**DNAH12 Dynein axonemal heavy chain 12, Homo sapiens**

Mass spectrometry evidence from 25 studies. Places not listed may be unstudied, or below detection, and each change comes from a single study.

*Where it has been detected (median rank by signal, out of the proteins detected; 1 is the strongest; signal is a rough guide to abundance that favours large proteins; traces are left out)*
* sperm — no. 880 of 3300 (8 studies, middle half 630 to 1100)
* bronchial epithelial cells — no. 1000 of 3700 (1 study)
* honeycomb cyst airway — no. 2000 of 3500 (1 study)
* hCMEC/D3 cells — no. 2100 of 3200 (1 study)
* nasal epithelium ALI culture (Homo sapiens with Severe acute respiratory syndrome coronavirus 2) — no. 2500 of 4300 (1 study)
* nasal epithelium ALI culture — no. 2500 of 4300 (1 study)
* embryoid bodies — no. 2700 of 4700 (1 study)
* bronchoalveolar lavage fluid — no. 2700 of 4600 (1 study)
* iPSC-derived macrophages — no. 4100 of 9100 (1 study)
* MEL202 R625G-DEG cells — no. 4100 of 7900 (1 study)
* colorectal tumor — no. 4900 of 10000 (1 study)
* SEM cells — no. 4900 of 8100 (1 study)
* HEK293T cells — no. 5100 of 8200 (2 studies, 5000 to 5300)
* LP-1 cells — no. 5400 of 8100 (1 study)
* OPM-2 cells — no. 5600 of 8100 (1 study)
* Mast97 cells — no. 5900 of 8700 (1 study)
* KCNR cells — no. 6000 of 8700 (1 study)
* MAST109 cells — no. 6100 of 8700 (1 study)

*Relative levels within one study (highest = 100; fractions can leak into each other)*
* MDA-MB-231 cells mitochondria 100, T47D cells mitochondria 72, MCF-12F cells mitochondria 22

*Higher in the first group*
* human NCI-H1944 lung adenocarcinoma cells; IFN-γ (24 h) vs no IFN-γ, both with negative control siRNA: 1.4-fold (n=3)
* human NCI-H1944 lung adenocarcinoma cells; IFN-γ (48 h) vs no IFN-γ, both with negative control siRNA: 1.4-fold (n=3)

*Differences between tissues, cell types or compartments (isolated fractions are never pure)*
* laser-microdissected epithelial cells from human fallopian tube lesions and high-grade serous carcinoma; FOXJ1-positive vs FOXJ1-negative epithelium: 2.1-fold higher (n=25)
* laser-capture microdissected formalin-fixed lung tissue from humans; fibroblastic foci vs IPF alveoli: 54-fold lower (n=12)